Macaca mulatta Collagen alpha-3(VI) chain (COL6A3)

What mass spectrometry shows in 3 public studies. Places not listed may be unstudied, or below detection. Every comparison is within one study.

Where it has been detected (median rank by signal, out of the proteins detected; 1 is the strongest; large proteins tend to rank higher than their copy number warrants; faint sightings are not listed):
* ovary [rank 25 of 4400 (1 study)]
* uterus [rank 30 of 4800 (1 study)]
* cecum [rank 43 of 6500 (1 study)]
* fallopian tube [rank 45 of 6400 (1 study)]
* lung [rank 45 of 6200 (1 study)]
* skin of back [rank 43 of 5300 (1 study)]
* facial skin [rank 41 of 3400 (1 study)]
* thyroid gland [rank 53 of 5000 (1 study)]
* ileocecum [rank 57 of 5300 (1 study)]
* carotid artery [rank 53 of 4500 (1 study)]
* femoral artery [rank 55 of 3500 (1 study)]
* femoral vein [rank 57 of 3300 (1 study)]
* stomach [rank 81 of 6600 (1 study)]
* aortic arch [rank 77 of 4800 (1 study)]
* duodenum [rank 100 of 5900 (1 study)]
* adrenal gland [rank 160 of 7100 (1 study)]
* thymus [rank 180 of 6800 (1 study)]
* spleen [rank 190 of 6400 (1 study)]
* kidney [rank 220 of 5900 (1 study)]
* heart [rank 210 of 3300 (1 study)]
* liver [rank 260 of 4900 (1 study)]
* cerebrospinal fluid [rank 150 of 750 (1 study)]
* skeletal muscle [rank 260 of 2000 (1 study)]
* pancreas [rank 430 of 5300 (1 study)]
* pituitary gland [rank 1000 of 7200 (1 study)]
* hypothalamus [rank 1400 of 6100 (1 study)]
* frontal pole [rank 2600 of 6000 (1 study)]
* hippocampus [rank 3100 of 5800 (1 study)]

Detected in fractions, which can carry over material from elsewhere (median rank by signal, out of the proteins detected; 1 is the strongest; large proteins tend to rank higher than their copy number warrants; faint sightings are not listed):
* amniotic fluid, depleted of abundant proteins [rank 57 of 1300 (1 study)]

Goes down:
* albumin-depleted amniotic fluid from pregnant rhesus macaques | gestation day 110 vs day 85 | 1.4-fold (n=7)
* albumin-depleted amniotic fluid from pregnant rhesus macaques | gestation day 135 vs day 85 | 1.4-fold (n=7)